**PREP – Prolyl endopeptidase in Canis lupus [F1PHW5]**

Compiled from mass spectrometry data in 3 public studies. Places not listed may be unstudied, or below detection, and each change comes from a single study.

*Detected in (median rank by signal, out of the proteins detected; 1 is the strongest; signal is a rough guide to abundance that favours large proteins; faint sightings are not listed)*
- mammary tumor: #580 of 2000 (1 study)
- endothelial colony-forming cells: #1200 of 7200 (1 study)

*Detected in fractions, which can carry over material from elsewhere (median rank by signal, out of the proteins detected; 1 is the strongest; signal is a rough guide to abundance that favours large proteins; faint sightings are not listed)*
- ileum, mucus: #730 of 3100 (1 study)
- proximal colon, mucus: #760 of 3200 (1 study)
- cecum, mucus: #740 of 2700 (1 study)
- distal colon, mucus: #980 of 3600 (1 study)
- jejunum, mucus: #970 of 3500 (1 study)